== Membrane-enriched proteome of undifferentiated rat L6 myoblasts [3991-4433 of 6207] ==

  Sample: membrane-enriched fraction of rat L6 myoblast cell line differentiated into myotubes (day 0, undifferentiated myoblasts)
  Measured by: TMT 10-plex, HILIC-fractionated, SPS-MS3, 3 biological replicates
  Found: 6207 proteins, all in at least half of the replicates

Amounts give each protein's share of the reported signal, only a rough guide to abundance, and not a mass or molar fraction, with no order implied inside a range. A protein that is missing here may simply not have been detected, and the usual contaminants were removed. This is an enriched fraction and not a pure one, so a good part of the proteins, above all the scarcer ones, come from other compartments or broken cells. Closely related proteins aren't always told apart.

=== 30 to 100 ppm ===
  Actr10
  Adrb2
  Ankrd27
  Ap3m1
  Arid2
  Cpne2
  Cryzl1
  Csnk1a1
  Ctif
  Dennd5b
  Dera
  Dhrs4
  Dhx38
  Dipk1b
  Dlg2
  Fdxr
  Galk2
  Ginm1
  Grn
  Hmgb3
  LOC100912218
  Mapk14
  Med17
  Mrpl17
  Nap1l4
  Notch3
  Pdpk1
  Pik3c3
  Ppap2a
  Ppp4r3b
  Ptms
  Ptpn12
  Rfc1
  RGD1306271
  RGD735065
  Rictor
  Ripk1
  Sco1
  Slc22a17
  Slc39a1
  Smg8
  Sms
  Tjp2
  Tmem248
  Tnfrsf26
  Trappc10
  Vps4a
  Wdr55
  Zfp57

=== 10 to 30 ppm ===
  Aars2
  Abhd17c
  Acsf3
  Acvr2a
  Acyp1
  Adck1
  Adgrg1
  Adprhl2
  Agap1
  Aif1l
  Alkbh8
  Amacr
  Ampd2
  Ankib1
  Ankrd52
  Ap4e1
  Appl2
  Arhgef10l
  Arpin
  Asl
  Atf2
  Atg16l1
  Atg4b
  Atg5
  Atp13a3
  Atpsckmt
  Bad
  Bbc3
  Borcs7
  Brat1
  Cacnb1
  Cacul1
  Camk1
  Capn7
  Car9
  Cbl
  Cbr4
  Cbx6
  Ccdc141
  Ccnh
  Cdan1
  Cdkn1a
  Cercam
  Chaf1b
  Chchd4
  Chrnd
  Ckap2
  Ckmt2
  Cmtm7
  Commd9
  Cops5
  Cops7a
  Copz1
  Coq2
  Coq5
  Cox16
  Cpeb2
  Cpne3
  Cpsf2
  Crip2
  Cryz
  Cstf1
  Cstf3
  Ctbp1
  Ctbp2
  Ctc1
  Cwf19l1
  Cyb5d2
  Cyp39a1
  Dab2
  Dapk3
  Dcaf5
  Dcaf7
  Dcp1a
  Dcps
  Ddx10
  Ddx55
  Dennd4a
  Dguok
  Dhps
  Dip2c
  Dnase2
  Dram2
  Dscr3
  Dtna
  Dtx2
  Dvl3
  Dynlrb1
  Dyrk1a
  Ece2
  Eif1
  Elmsan1
  Epb41l5
  Epm2aip1
  Ercc4
  Ethe1
  Etl4
  Etnk1
  Eya4
  F8a1
  Fam118b
  Fam173a
  Fam175b
  Fam73b
  Fat4
  Fbxo30
  Fem1a
  Fhip1b
  Filip1
  Fmc1
  Fmn1
  Frmd6
  Fxyd5
  Gdap2
  Ggh
  Ggta1
  Git1
  Gle1
  Gm2a
  Gng2
  Gorasp1
  Gpsm1
  Gramd3
  Grtp1
  Gtf2e1
  Hars
  Helb
  Hgh1
  Hmga2
  Htra2
  Hyal2
  Il17ra
  Il1rap
  Imp4
  Ints11
  Ints9
  Ipo8
  Irgq
  Itpa
  Itpripl2
  Kank1
  Kat8
  Katnb1
  Kdm2a
  Kif1c
  Kif21b
  Klc2
  Klhdc2
  Klhl13
  Klhl40
  Kpna1
  Kti12
  L2hgdh
  Lage3
  Lancl2
  Larp4b
  Ldhb
  Lmtk2
  LOC100911356
  LOC100911453
  LOC100912537
  LOC100912604
  LOC103689975
  LOC689959
  Lpin3
  Ly49s5
  Lysmd4
  Lzts2
  Mapk8ip3
  Mcfd2
  Med27
  Mest
  Mfsd5
  Mfsd8
  Mgat5
  Micos10
  Mks1
  Mlh1
  Mmab
  Morc2
  Morf4l2
  Mospd1
  Mpi
  Mras
  Mrpl18
  Mrpl38
  Mrpl45
  Mrps14
  Mta3
  Mtcl1
  Mtfr1l
  Mtif2
  Mtmr10
  Mvb12b
  Mvk
  Mybpc1
  N4bp1
  N4bp3
  Naa20
  Nacc1
  Nck1
  Ndufa8
  Ndufaf3
  Nek1
  Neu3
  Nfs1
  Ngdn
  Nip7
  Nit2
  Nol11
  Npepl1
  Nptxr
  Nr3c1
  Nubp1
  Nubp2
  Nudt1
  Nudt19
  Nudt2
  Nudt9
  Ophn1
  Optn
  Oxr1
  P2rx4
  Pacsin2
  Paip1
  Pak1ip1
  Pan3
  Parp14
  Parp2
  Parp4
  Patl1
  Pbx3
  Pdcd4
  Pdk1
  Pdk2
  Pelp1
  Pepd
  Pex6
  Pfdn2
  Phf14
  Phpt1
  Pigb
  Pik3r2
  Pikfyve
  Pin1
  Pip5k1a
  Pla1a
  Pla2g15
  Pla2r1
  Plp1
  Plxdc1
  Pnkd
  Polr1b
  Ppapdc1b
  Ppfia4
  Ppic
  Ppig
  Ppm1f
  Ppp2r5a
  Ppp2r5c
  Ppp3cb
  Prpf31
  Prpf38a
  Prpf38b
  Prr12
  Prrc2b
  Psmb10
  Ptgr2
  UPF0449 protein C19orf25 homolog (Q6AY72)
  Qpctl
  Rab29
  Rabl6
  Ralbp1
  Ralgapa1
  Ranbp10
  Rapgef1
  Rapsn
  Rb1cc1
  Rbm12
  Rbm26
  Rbm8a
  Rbpj
  Renbp
  Retreg1
  Rfc4
  RGD1311805
  Rheb
  Riok2
  Rlim
  Rps27l
  Rraga
  Rrp7a
  Rsf1
  Rtf1
  Saysd1
  Sec16a
  Selplg
  Sema6a
  Sept8
  Sgms2
  Sh3glb2
  Shb
  Sigmar1
  Sirt2
  Sirt5
  Slc25a42
  Slc2a5
  Slc38a9
  Slc39a3
  Slc4a1ap
  Smurf2
  Snapin
  Snx16
  Snx19
  Snx21
  Sord
  Spata13
  Spata5
  Spc25
  Spp1
  Srek1
  Srpk1
  Srsf6
  Ssrp1
  St3gal1
  Stau1
  Stk17b
  Stk38
  Strn4
  Sumf2
  Synpo2
  Taco1
  Tarsl2
  Tbc1d1
  Tbc1d17
  Tbc1d23
  Tbc1d5
  Tctn1
  Tgfb1
  Thoc5
  Thoc6
  Timm10b
  Timm22
  Timm8a
  Timp1
  Tmem126b
  Tmem17
  Tmem175
  Tmem186
  Tmem189
  Tmem223
  Tmub2
  Tns2
  Tor1b
  Tp53inp2
  Trak1
  Trappc12
  Trim32
  Trmt1
  Trmt61a
  Trnt1
  Tsc1
  Tspyl1
  Ttyh2
  Txndc12
  Uaca
  Uap1l1
  Ubiad1
  Ubtd2
  Uchl5
  Uckl1
  Uhrf1
  Usp33
  Utp25
  Vprbp
  Vps28
  Vps33b
  Vwa9
  Wdhd1
  Wdr45b
  Wdr6
  Wdr81
  Xrcc5
  Xrcc6
  Ylpm1
  Yy1
  Zadh2
  Zbed5
  Zc3h11a
  Zc3hc1
  Zfp326
  Znfx1
  Zng1
  Zwilch